## Rattus norvegicus Elapor2 Endosome-lysosome associated apoptosis and autophagy regulator family member 2

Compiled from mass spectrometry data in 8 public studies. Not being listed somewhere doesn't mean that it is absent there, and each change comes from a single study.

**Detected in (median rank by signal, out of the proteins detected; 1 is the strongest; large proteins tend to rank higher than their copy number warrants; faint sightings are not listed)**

  cultured neuronal cells [no. 2800 of 6300 (1 study)]
  INS-1E cells [no. 3600 of 10000 (1 study)]
  INS-1 cells [no. 2800 of 5000 (1 study)]
  neurointermediate lobe of pituitary [no. 3600 of 7000 (1 study)]
  medial amygdala [no. 3100 of 4500 (1 study)]
  spinal cord [no. 4200 of 6900 (2 studies, 3800 to 4600)]

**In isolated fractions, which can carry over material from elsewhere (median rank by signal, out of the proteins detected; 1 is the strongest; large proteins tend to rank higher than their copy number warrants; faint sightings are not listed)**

  INS-1E cells, membranes [no. 2200 of 9300 (1 study)]

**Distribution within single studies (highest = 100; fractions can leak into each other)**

  fractions of INS-1E cells: membranes 100, whole 51, nucleus 29, cytoplasm 9

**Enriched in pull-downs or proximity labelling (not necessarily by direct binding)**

  UV crosslinking vs no UV, after pacSph labelling — streptavidin pull-downs of pacSph-labelled sphingolipid-protein complexes from Sgpl1-knockout rat Ins1E cells — 3.8× (n=4, technical repeats)

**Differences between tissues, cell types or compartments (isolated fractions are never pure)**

  cytoplasm vs total lysate — Rattus norvegicus INS-1E cells — 7.7× lower (n=3)
  membrane fraction vs total lysate — Rattus norvegicus INS-1E cells — 1.6× higher (n=3)
  nucleus vs total lysate — Rattus norvegicus INS-1E cells — 1.6× lower (n=3)